## Proteome of laser-microdissected goblet cells from the upper crypt of human colon mucosa (1 to 519 of 6756)

Goblet cells near the top of the crypts in human colon mucosa were recognized on stained tissue sections by image-based, AI-guided classification. They were then cut out by laser microdissection and their proteins measured by mass spectrometry. Goblet cells secrete the mucus layer that lines and protects the colon surface.

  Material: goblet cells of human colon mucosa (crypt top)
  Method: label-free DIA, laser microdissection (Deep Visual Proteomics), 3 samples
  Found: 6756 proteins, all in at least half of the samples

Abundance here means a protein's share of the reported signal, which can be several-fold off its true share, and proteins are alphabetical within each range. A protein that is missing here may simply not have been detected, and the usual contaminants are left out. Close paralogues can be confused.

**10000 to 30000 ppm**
gene	name
ACTG1	Actin, cytoplasmic 2
CLCA1	Calcium-activated chloride channel regulator 1
FABP1	Fatty acid-binding protein, liver
FCGBP	IgGFc-binding protein
H2BC18/H2BC9	Histone H2B type 2-F
KRT18	Keratin, type I cytoskeletal 18
KRT19	Keratin, type I cytoskeletal 19
KRT8	Keratin, type II cytoskeletal 8

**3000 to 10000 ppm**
symbol	description
AGR2	Anterior gradient protein 2 homolog
ATP5F1A	ATP synthase F(1) complex subunit alpha, mitochondrial
ATP5F1B	ATP synthase F(1) complex subunit beta, mitochondrial
CALM2	Calmodulin-2
CFL1	Cofilin-1
EEF1A1	Elongation factor 1-alpha 1
H1-4	Histone H1.4
H2AC11/H2AC7/H2AC12/…	Histone H2A type 1
H3-3A	Histone H3.3
H3-7	Histone H3-7
H4C1	Histone H4
HMGCS2	Hydroxymethylglutaryl-CoA synthase, mitochondrial
HSPA8	Heat shock cognate 71 kDa protein
IGHA1	Immunoglobulin heavy constant alpha 1
KRT20	Keratin, type I cytoskeletal 20
LGALS3	Galectin-3
LGALS4	Galectin-4
PFN1	Profilin-1
PIGR	Polymeric immunoglobulin receptor
PKM	Pyruvate kinase PKM
PPIA	Peptidyl-prolyl cis-trans isomerase A
PRDX5	Peroxiredoxin-5, mitochondrial
S100A6	Protein S100-A6
TUBA1A	Tubulin alpha-1A chain
TUBA4A	Tubulin alpha-4A chain
TUBB4B	Tubulin beta-4B chain
TXN	Thioredoxin
UBC	Polyubiquitin-C
YWHAE	14-3-3 protein epsilon

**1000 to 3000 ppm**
gene	description
ACAA2	3-ketoacyl-CoA thiolase, mitochondrial
ACTG2	Actin, gamma-enteric smooth muscle
ACTN4	Alpha-actinin-4
ADH1C	Alcohol dehydrogenase 1C
AHNAK	Neuroblast differentiation-associated protein AHNAK
ALDH2	Aldehyde dehydrogenase, mitochondrial
ALDOA	Fructose-bisphosphate aldolase A
ANXA2	Annexin A2
APOA1	Apolipoprotein A-I
ARF1	ADP-ribosylation factor 1
ATP1A1	Sodium/potassium-transporting ATPase subunit alpha-1
ATP5F1C	ATP synthase F(1) complex subunit gamma, mitochondrial
ATP5F1D	ATP synthase F(1) complex subunit delta, mitochondrial
ATP5PO	ATP synthase peripheral stalk subunit OSCP, mitochondrial
CA1	Carbonic anhydrase 1
CA2	Carbonic anhydrase 2
CDH17	Cadherin-17
CKB	Creatine kinase B-type
CKMT1A	Creatine kinase U-type, mitochondrial
COL1A1	Collagen alpha-1(I) chain
COL3A1	Collagen alpha-1(III) chain
COX4I1	Cytochrome c oxidase subunit 4 isoform 1, mitochondrial
COX5A	Cytochrome c oxidase subunit 5A, mitochondrial
COX5B	Cytochrome c oxidase subunit 5B, mitochondrial
COX6C	Cytochrome c oxidase subunit 6C
CS	Citrate synthase, mitochondrial
DSP	Desmoplakin
EEF2	Elongation factor 2
ENO1	Alpha-enolase
ETFB	Electron transfer flavoprotein subunit beta
ETHE1	Persulfide dioxygenase ETHE1, mitochondrial
FABP5	Fatty acid-binding protein 5
FLNB	Filamin-B
GAPDH	Glyceraldehyde-3-phosphate dehydrogenase
GPI	Glucose-6-phosphate isomerase
GSN	Gelsolin
H1-5	Histone H1.5
HADH	Hydroxyacyl-coenzyme A dehydrogenase, mitochondrial
HADHB	Trifunctional enzyme subunit beta, mitochondrial
HBA1	Hemoglobin subunit alpha
HNRNPA2B1	Heterogeneous nuclear ribonucleoproteins A2/B1
HSP90AA1	Heat shock protein HSP 90-alpha
HSP90AB1	Heat shock protein HSP 90-beta
HSP90B1	Endoplasmin
HSPA1A/HSPA1B	Heat shock 70 kDa protein 1A
HSPA5	Endoplasmic reticulum chaperone BiP
HSPA9	Stress-70 protein, mitochondrial
HSPD1	60 kDa heat shock protein, mitochondrial
HSPE1	10 kDa heat shock protein, mitochondrial
IDH1	Isocitrate dehydrogenase [NADP] cytoplasmic
IGHA2	Immunoglobulin heavy constant alpha 2
IGHG1	Immunoglobulin heavy constant gamma 1
IGKC	Immunoglobulin kappa constant
ITLN1	Intelectin-1
JCHAIN	Immunoglobulin J chain
LDHA	L-lactate dehydrogenase A chain
MARCKS	Myristoylated alanine-rich C-kinase substrate
MDH2	Malate dehydrogenase, mitochondrial
MT-CO2	Cytochrome c oxidase subunit 2
MUC2	Mucin-2
MVP	Major vault protein
MYH14	Myosin-14
MYH9	Myosin-9
MYL12A	Myosin regulatory light chain 12A
MYL6	Myosin light polypeptide 6
NME1	Nucleoside diphosphate kinase A
PDIA3	Protein disulfide-isomerase A3
PHB1	Prohibitin 1
PLEC	Plectin
PLS1	Plastin-1
PRDX1	Peroxiredoxin-1
PRDX2	Peroxiredoxin-2
PRDX3	Thioredoxin-dependent peroxide reductase, mitochondrial
PRDX6	Peroxiredoxin-6
PSMA1	Proteasome subunit alpha type-1
RAB1A	Ras-related protein Rab-1A
RACK1	Small ribosomal subunit protein RACK1
RPL18	Large ribosomal subunit protein eL18
RPL23A	Large ribosomal subunit protein uL23
RPS26	Small ribosomal subunit protein eS26
RPS3	Small ribosomal subunit protein uS3
RPS8	Small ribosomal subunit protein eS8
RPS9	Small ribosomal subunit protein uS4
RPSA	Small ribosomal subunit protein uS2
S100A10	Protein S100-A10
SELENBP1	Methanethiol oxidase
SLC25A3	Solute carrier family 25 member 3
SLC25A5	ADP/ATP translocase 2
SQOR	Sulfide:quinone oxidoreductase, mitochondrial
SRI	Sorcin
TAGLN2	Transgelin-2
TMSB4X	Thymosin beta-4
TPM3	Tropomyosin alpha-3 chain
TRAP1	Heat shock protein 75 kDa, mitochondrial
TSPAN8	Tetraspanin-8
TUBB	Tubulin beta chain
TUFM	Elongation factor Tu, mitochondrial
UGDH	UDP-glucose 6-dehydrogenase
UGT2B17	UDP-glucuronosyltransferase 2B17
UQCRC1	Cytochrome b-c1 complex subunit 1, mitochondrial
UQCRFS1	Cytochrome b-c1 complex subunit Rieske, mitochondrial
VIM	Vimentin
YWHAG	14-3-3 protein gamma
YWHAZ	14-3-3 protein zeta/delta
ZG16	Zymogen granule membrane protein 16

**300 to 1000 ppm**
gene	description
ABHD14B	Putative protein-lysine deacylase ABHD14B
ACADM	Medium-chain specific acyl-CoA dehydrogenase, mitochondrial
ACADS	Short-chain specific acyl-CoA dehydrogenase, mitochondrial
ACADVL	Very long-chain specific acyl-CoA dehydrogenase, mitochondrial
ACAT1	Acetyl-CoA acetyltransferase, mitochondrial
ACO2	Aconitate hydratase, mitochondrial
ACSL5	Long-chain-fatty-acid--CoA ligase 5
ACTR2	Actin-related protein 2
ACTR3	Actin-related protein 3
ADH5	Alcohol dehydrogenase class-3
AGR3	Anterior gradient protein 3
AHCY	Adenosylhomocysteinase
AK2	Adenylate kinase 2, mitochondrial
AK3	GTP:AMP phosphotransferase AK3, mitochondrial
AKR1C3	Aldo-keto reductase family 1 member C3
AKR1D1	Aldo-keto reductase family 1 member D1
ALDH1A1	Aldehyde dehydrogenase 1A1
ALDH1B1	Aldehyde dehydrogenase X, mitochondrial
ALDH7A1	Alpha-aminoadipic semialdehyde dehydrogenase
ALDH9A1	4-trimethylaminobutyraldehyde dehydrogenase
ANXA11	Annexin A11
ANXA4	Annexin A4
ANXA5	Annexin A5
APRT	Adenine phosphoribosyltransferase
ARF4	ADP-ribosylation factor 4
ARHGDIA	Rho GDP-dissociation inhibitor 1
ARPC2	Actin-related protein 2/3 complex subunit 2
ARPC3	Actin-related protein 2/3 complex subunit 3
ARPC4	Actin-related protein 2/3 complex subunit 4
ARPC5	Actin-related protein 2/3 complex subunit 5
ATP1B1	Sodium/potassium-transporting ATPase subunit beta-1
ATP1B3	Sodium/potassium-transporting ATPase subunit beta-3
ATP5F1EP2	ATP synthase subunit epsilon-like protein, mitochondrial
ATP5IF1	ATPase inhibitor, mitochondrial
ATP5ME	ATP synthase F(0) complex subunit e, mitochondrial
ATP5MF	ATP synthase F(0) complex subunit f, mitochondrial
ATP5MG	ATP synthase F(0) complex subunit g, mitochondrial
ATP5PB	ATP synthase peripheral stalk subunit b, mitochondrial
ATP5PD	ATP synthase peripheral stalk subunit d, mitochondrial
ATP5PF	ATP synthase peripheral stalk subunit F6, mitochondrial
BCAP31	B-cell receptor-associated protein 31
BCAS1	Breast carcinoma-amplified sequence 1
BRD10	Uncharacterized bromodomain-containing protein 10
BSG	Basigin
C1QBP	Complement component 1 Q subcomponent-binding protein, mitochondrial
CALR	Calreticulin
CANX	Calnexin
CAP1	Adenylyl cyclase-associated protein 1
CAPN1	Calpain-1 catalytic subunit
CAPNS1	Calpain small subunit 1
CAPZA1	F-actin-capping protein subunit alpha-1
CAPZB	F-actin-capping protein subunit beta
CAST	Calpastatin
CAT	Catalase
CBR1	Carbonyl reductase [NADPH] 1
CCT2	T-complex protein 1 subunit beta
CCT3	T-complex protein 1 subunit gamma
CCT4	T-complex protein 1 subunit delta
CCT5	T-complex protein 1 subunit epsilon
CCT6A	T-complex protein 1 subunit zeta
CCT7	T-complex protein 1 subunit eta
CCT8	T-complex protein 1 subunit theta
CD9	CD9 antigen
CDH1	Cadherin-1
CDHR3	Cadherin-related family member 3
CEACAM5	Cell adhesion molecule CEACAM5
CEACAM7	Cell adhesion molecule CEACAM7
CHCHD3	MICOS complex subunit MIC19
CKAP4	Cytoskeleton-associated protein 4
CLDN3	Claudin-3
CLIC1	Chloride intracellular channel protein 1
CLTC	Clathrin heavy chain 1
CMBL	Carboxymethylenebutenolidase homolog
CMPK1	UMP-CMP kinase
CNDP2	Cytosolic non-specific dipeptidase
COL1A2	Collagen alpha-2(I) chain
COL6A1	Collagen alpha-1(VI) chain
COL6A3	Collagen alpha-3(VI) chain
COPA	Coatomer subunit alpha
COPB1	Coatomer subunit beta
COPB2	Coatomer subunit beta'
COPG1	Coatomer subunit gamma-1
COX6B1	Cytochrome c oxidase subunit 6B1
COX7A2	Cytochrome c oxidase subunit 7A2, mitochondrial
CPT1A	Carnitine O-palmitoyltransferase 1, liver isoform
CRIP1	Cysteine-rich protein 1
CST3	Cystatin-C
CTNNA1	Catenin alpha-1
CTNNB1	Catenin beta-1
CTNND1	Catenin delta-1
CTSD	Cathepsin D
CYC1	Cytochrome c1, heme protein, mitochondrial
CYCS	Cytochrome c
DBI	Acyl-CoA-binding protein
DDAH1	N(G),N(G)-dimethylarginine dimethylaminohydrolase 1
DDOST	Dolichyl-diphosphooligosaccharide--protein glycosyltransferase 48 kDa subunit
DECR1	2,4-dienoyl-CoA reductase [(3E)-enoyl-CoA-producing], mitochondrial
DIABLO	Diablo IAP-binding mitochondrial protein
DLAT	Dihydrolipoyllysine-residue acetyltransferase component of pyruvate dehydrogenase complex, mitochondrial
DLD	Dihydrolipoyl dehydrogenase, mitochondrial
DLST	Dihydrolipoyllysine-residue succinyltransferase component of 2-oxoglutarate dehydrogenase complex, mitochondrial
DNM2	Dynamin-2
DSC2	Desmocollin-2
DSG2	Desmoglein-2
DYNC1H1	Cytoplasmic dynein 1 heavy chain 1
ECH1	Delta(3,5)-Delta(2,4)-dienoyl-CoA isomerase, mitochondrial
ECHS1	Enoyl-CoA hydratase, mitochondrial
ECI1	Enoyl-CoA delta isomerase 1, mitochondrial
EEF1B2	Elongation factor 1-beta
EEF1D	Elongation factor 1-delta
EEF1G	Elongation factor 1-gamma
EFHD2	EF-hand domain-containing protein D2
EIF4A1	Eukaryotic initiation factor 4A-I
EIF4H	Eukaryotic translation initiation factor 4H
EIF5A	Eukaryotic translation initiation factor 5A-1
EPCAM	Epithelial cell adhesion molecule
EPPK1	Epiplakin
ERP44	Endoplasmic reticulum resident protein 44
ETFA	Electron transfer flavoprotein subunit alpha, mitochondrial
EZR	Ezrin
FAM3D	Protein FAM3D
FAU	Ubiquitin-like FUBI-ribosomal protein eS30 fusion protein
FH	Fumarate hydratase, mitochondrial
FKBP1A	Peptidyl-prolyl cis-trans isomerase FKBP1A
FTH1	Ferritin heavy chain
FUS	RNA-binding protein FUS
GANAB	Neutral alpha-glucosidase AB
GDI2	Rab GDP dissociation inhibitor beta
GFPT1	Glutamine--fructose-6-phosphate aminotransferase [isomerizing] 1
GLUD1	Glutamate dehydrogenase 1, mitochondrial
GMDS	GDP-mannose 4,6 dehydratase
GNAI2	Guanine nucleotide-binding protein G(i) subunit alpha-2
GNB1	Guanine nucleotide-binding protein G(I)/G(S)/G(T) subunit beta-1
GNG12	Guanine nucleotide-binding protein G(I)/G(S)/G(O) subunit gamma-12
GOT1	Aspartate aminotransferase, cytoplasmic
GOT2	Aspartate aminotransferase, mitochondrial
GPA33	Cell surface A33 antigen
GPD1L	Glycerol-3-phosphate dehydrogenase 1-like protein
GPX2	Glutathione peroxidase 2
GSS	Glutathione synthetase
GSTK1	Glutathione S-transferase kappa 1
GSTO1	Glutathione S-transferase omega-1
GSTP1	Glutathione S-transferase P
H1-0	Histone H1.0
HADHA	Trifunctional enzyme subunit alpha, mitochondrial
HINT1	Adenosine 5'-monophosphoramidase HINT1
HK1	Hexokinase-1
HLA-A	HLA class I histocompatibility antigen, A alpha chain
HLA-B	HLA class I histocompatibility antigen, B alpha chain
HLA-G	HLA class I histocompatibility antigen, alpha chain G
HNRNPA1	Heterogeneous nuclear ribonucleoprotein A1
HNRNPA3	Heterogeneous nuclear ribonucleoprotein A3
HNRNPC	Heterogeneous nuclear ribonucleoproteins C1/C2
HNRNPD	Heterogeneous nuclear ribonucleoprotein D0
HNRNPK	Heterogeneous nuclear ribonucleoprotein K
HNRNPU	Heterogeneous nuclear ribonucleoprotein U
HSD11B2	11-beta-hydroxysteroid dehydrogenase type 2
HSD17B10	3-hydroxyacyl-CoA dehydrogenase type-2
HSD17B4	Peroxisomal multifunctional enzyme type 2
HSP90AB4P	Putative heat shock protein HSP 90-beta 4
HSPB1	Heat shock protein beta-1
IDH2	Isocitrate dehydrogenase [NADP], mitochondrial
IGHG2	Immunoglobulin heavy constant gamma 2
IGHM	Immunoglobulin heavy constant mu
IGKV3-15	Immunoglobulin kappa variable 3-15
IGKV3-20	Immunoglobulin kappa variable 3-20
IGKV3D-11/IGKV3-11	Immunoglobulin kappa variable 3D-11
IGLC3	Immunoglobulin lambda constant 3
IMMT	MICOS complex subunit MIC60
IQGAP1	Ras GTPase-activating-like protein IQGAP1
ITGA6	Integrin alpha-6
ITIH2	Inter-alpha-trypsin inhibitor heavy chain H2
JUP	Junction plakoglobin
KHDRBS1	KH domain-containing, RNA-binding, signal transduction-associated protein 1
KPNB1	Importin subunit beta-1
LAMA1	Laminin subunit alpha-1
LAMTOR4	Ragulator complex protein LAMTOR4
LAP3	Cytosol aminopeptidase
LASP1	LIM and SH3 domain protein 1
LDHB	L-lactate dehydrogenase B chain
LGALS1	Galectin-1
LGALS3BP	Galectin-3-binding protein
LGALS9	Galectin-9
LIMA1	LIM domain and actin-binding protein 1
LMAN2	Vesicular integral-membrane protein VIP36
LMNA	Prelamin-A/C
LMNB1	Lamin-B1
LRPPRC	Leucine-rich PPR motif-containing protein, mitochondrial
LRRC59	Leucine-rich repeat-containing protein 59
MAL2	Protein MAL2
MAOA	Amine oxidase [flavin-containing] A
MAPK1	Mitogen-activated protein kinase 1
MAPK3	Mitogen-activated protein kinase 3
MDH1	Malate dehydrogenase, cytoplasmic
ME2	NAD-dependent malic enzyme, mitochondrial
MGST2	Microsomal glutathione S-transferase 2
MLEC	Malectin
MPST	3-mercaptopyruvate sulfurtransferase
MTHFD1	C-1-tetrahydrofolate synthase, cytoplasmic
MYL9	Myosin regulatory light polypeptide 9
MYO1A	Unconventional myosin-Ia
MYO1D	Unconventional myosin-Id
NACA	Nascent polypeptide-associated complex subunit alpha, muscle-specific form
NANS	N-acetylneuraminate-9-phosphate synthase
NCL	Nucleolin
NDRG2	Protein NDRG2
NDUFA13	NADH dehydrogenase [ubiquinone] 1 alpha subcomplex subunit 13
NDUFB11	NADH dehydrogenase [ubiquinone] 1 beta subcomplex subunit 11, mitochondrial
NDUFC2	NADH dehydrogenase [ubiquinone] 1 subunit C2
NDUFS1	NADH-ubiquinone oxidoreductase 75 kDa subunit, mitochondrial
NDUFV2	NADH dehydrogenase [ubiquinone] flavoprotein 2, mitochondrial
NIPSNAP2	Protein NipSnap homolog 2
NMES1	Normal mucosa of esophagus-specific gene 1 protein
NPM1	Nucleophosmin
OGDH	2-oxoglutarate dehydrogenase complex component E1
P4HB	Protein disulfide-isomerase
PA2G4	Proliferation-associated protein 2G4
PABPC1	Polyadenylate-binding protein 1
PADI2	Protein-arginine deiminase type-2
PAICS	Bifunctional phosphoribosylaminoimidazole carboxylase/phosphoribosylaminoimidazole succinocarboxamide synthetase
PARK7	Parkinson disease protein 7
PCBP1	Poly(rC)-binding protein 1
PCCA	Propionyl-CoA carboxylase alpha chain, mitochondrial
PCCB	Propionyl-CoA carboxylase beta chain, mitochondrial
PCK2	Phosphoenolpyruvate carboxykinase [GTP], mitochondrial
PDCD4	Programmed cell death protein 4
PDCD6IP	Programmed cell death 6-interacting protein
PDHA1	Pyruvate dehydrogenase E1 component subunit alpha, somatic form, mitochondrial
PDIA4	Protein disulfide-isomerase A4
PDIA6	Protein disulfide-isomerase A6
PDLIM1	PDZ and LIM domain protein 1
PDXDC1	Pyridoxal-dependent decarboxylase domain-containing protein 1
PEBP1	Phosphatidylethanolamine-binding protein 1
PGD	6-phosphogluconate dehydrogenase, decarboxylating
PGK1	Phosphoglycerate kinase 1
PGM1	Phosphoglucomutase-1
PGRMC1	Membrane-associated progesterone receptor component 1
PHB2	Prohibitin-2
PKP2	Plakophilin-2
PKP3	Plakophilin-3
POF1B	Protein POF1B
PPA1	Inorganic pyrophosphatase
PPIB	Peptidyl-prolyl cis-trans isomerase B
PPP2R1A	Serine/threonine-protein phosphatase 2A 65 kDa regulatory subunit A alpha isoform
PPP3CA	Protein phosphatase 3 catalytic subunit alpha
PRIM1	DNA primase small subunit
PRKAR2A	cAMP-dependent protein kinase type II-alpha regulatory subunit
PRKCSH	Glucosidase 2 subunit beta
PSMA4	Proteasome subunit alpha type-4
PSMA5	Proteasome subunit alpha type-5
PSMA7	Proteasome subunit alpha type-7
PSMB1	Proteasome subunit beta type-1
PSME1	Proteasome activator complex subunit 1
PSME2	Proteasome activator complex subunit 2
PTMA	Prothymosin alpha
PYGB	Glycogen phosphorylase, brain form
RAB10	Ras-related protein Rab-10
RAB11B	Ras-related protein Rab-11B
RAB15	Ras-related protein Rab-15
RAB25	Ras-related protein Rab-25
RAB27A	Ras-related protein Rab-27A
RAB5C	Ras-related protein Rab-5C
RAB6A	Ras-related protein Rab-6A
RAB7A	Ras-related protein Rab-7a
RAB8A	Ras-related protein Rab-8A
RAC1	Ras-related C3 botulinum toxin substrate 1
RAN	GTP-binding nuclear protein Ran
RAP1B	Ras-related protein Rap-1b
RHOA	Transforming protein RhoA
RPL10A	Large ribosomal subunit protein uL1
RPL11	Large ribosomal subunit protein uL5
RPL12	Large ribosomal subunit protein uL11
RPL13	Large ribosomal subunit protein eL13
RPL14	Large ribosomal subunit protein eL14
RPL15	Large ribosomal subunit protein eL15
RPL17	Large ribosomal subunit protein uL22
RPL19	Large ribosomal subunit protein eL19
RPL22	Large ribosomal subunit protein eL22
RPL23	Large ribosomal subunit protein uL14
RPL24	Large ribosomal subunit protein eL24
RPL26	Large ribosomal subunit protein uL24
RPL27	Large ribosomal subunit protein eL27
RPL27A	Large ribosomal subunit protein uL15
RPL29	Large ribosomal subunit protein eL29
RPL30	Large ribosomal subunit protein eL30
RPL31	Large ribosomal subunit protein eL31
RPL34	Large ribosomal subunit protein eL34
RPL35	Large ribosomal subunit protein uL29
RPL35A	Large ribosomal subunit protein eL33
RPL4	Large ribosomal subunit protein uL4
RPL6	Large ribosomal subunit protein eL6
RPL7	Large ribosomal subunit protein uL30
RPL7A	Large ribosomal subunit protein eL8
RPL8	Large ribosomal subunit protein uL2
RPL9	Large ribosomal subunit protein uL6
RPLP0	Large ribosomal subunit protein uL10
RPLP2	Large ribosomal subunit protein P2
RPN1	Dolichyl-diphosphooligosaccharide--protein glycosyltransferase subunit 1
RPS10	Small ribosomal subunit protein eS10
RPS11	Small ribosomal subunit protein uS17
RPS13	Small ribosomal subunit protein uS15
RPS14	Small ribosomal subunit protein uS11
RPS15	Small ribosomal subunit protein uS19
RPS15A	Small ribosomal subunit protein uS8
RPS16	Small ribosomal subunit protein uS9
RPS18	Small ribosomal subunit protein uS13
RPS19	Small ribosomal subunit protein eS19
RPS2	Small ribosomal subunit protein uS5
RPS25	Small ribosomal subunit protein eS25
RPS3A	Small ribosomal subunit protein eS1
RPS4X	Small ribosomal subunit protein eS4, X isoform
RPS7	Small ribosomal subunit protein eS7
RRBP1	Ribosome-binding protein 1
RTN4	Reticulon-4
S100A11	Protein S100-A11
S100A14	Protein S100-A14
SCO1	Protein SCO1 homolog, mitochondrial
SCP2	Sterol carrier protein 2
SDHA	Succinate dehydrogenase [ubiquinone] flavoprotein subunit, mitochondrial
SDHB	Succinate dehydrogenase [ubiquinone] iron-sulfur subunit, mitochondrial
SEC24C	Protein transport protein Sec24C
SENP1	Sentrin-specific protease 1
SERPINA1	Alpha-1-antitrypsin
SERPINC1	Antithrombin-III
SFN	14-3-3 protein sigma
SFPQ	Splicing factor, proline- and glutamine-rich
SH3BGRL3	SH3 domain-binding glutamic acid-rich-like protein 3
SH3TC2	SH3 domain and tetratricopeptide repeat-containing protein 2
SHMT2	Serine hydroxymethyltransferase, mitochondrial
SLC25A24	Mitochondrial adenyl nucleotide antiporter SLC25A24
SOD2	Superoxide dismutase [Mn], mitochondrial
SPTAN1	Spectrin alpha chain, non-erythrocytic 1
SPTBN1	Spectrin beta chain, non-erythrocytic 1
SRSF2	Serine/arginine-rich splicing factor 2
SRSF3	Serine/arginine-rich splicing factor 3
SRSF6	Serine/arginine-rich splicing factor 6
SSR1	Translocon-associated protein subunit alpha
STIP1	Stress-induced-phosphoprotein 1
STMN1	Stathmin
SUB1	Activated RNA polymerase II transcriptional coactivator p15
SUCLG1	Succinate--CoA ligase [ADP/GDP-forming] subunit alpha, mitochondrial
SUCLG2	Succinate--CoA ligase [GDP-forming] subunit beta, mitochondrial
SULT1A1	Sulfotransferase 1A1
SULT1B1	Sulfotransferase 1B1
TBCA	Tubulin-specific chaperone A
TCP1	T-complex protein 1 subunit alpha
TFG	Protein TFG
THADA	tRNA (32-2'-O)-methyltransferase regulator THADA
TKT	Transketolase
TM9SF2	Transmembrane 9 superfamily member 2
TMED10	Transmembrane emp24 domain-containing protein 10
TMED9	Transmembrane emp24 domain-containing protein 9
TMSB10	Thymosin beta-10
TOMM20	Mitochondrial import receptor subunit TOM20 homolog
TPI1	Triosephosphate isomerase
TPM1	Tropomyosin alpha-1 chain
TPM2	Tropomyosin beta chain
TPM4	Tropomyosin alpha-4 chain
TST	Thiosulfate sulfurtransferase
UBE2N	Ubiquitin-conjugating enzyme E2 N
UGP2	UTP--glucose-1-phosphate uridylyltransferase
UQCRC2	Cytochrome b-c1 complex subunit 2, mitochondrial
VCL	Vinculin
VCP	Transitional endoplasmic reticulum ATPase
VDAC1	Non-selective voltage-gated ion channel VDAC1
VDAC2	Non-selective voltage-gated ion channel VDAC2
VIL1	Villin-1
VPS26A	Vacuolar protein sorting-associated protein 26A
VPS35	Vacuolar protein sorting-associated protein 35
VPS4B	Vacuolar protein sorting-associated protein 4B
VTA1	Vacuolar protein sorting-associated protein VTA1 homolog
VTN	Vitronectin
WDR1	WD repeat-containing protein 1
YBX1	Y-box-binding protein 1
YWHAB	14-3-3 protein beta/alpha
YWHAQ	14-3-3 protein theta
ZC3HAV1L	Zinc finger CCCH-type antiviral protein 1-like

Besides the structural keratins and actin, the mucus-associated proteins FCGBP, CLCA1 and AGR2 rank near the top, as expected for goblet cells. IgA heavy chain, J chain and the polymeric immunoglobulin receptor reflect IgA transported across the epithelium.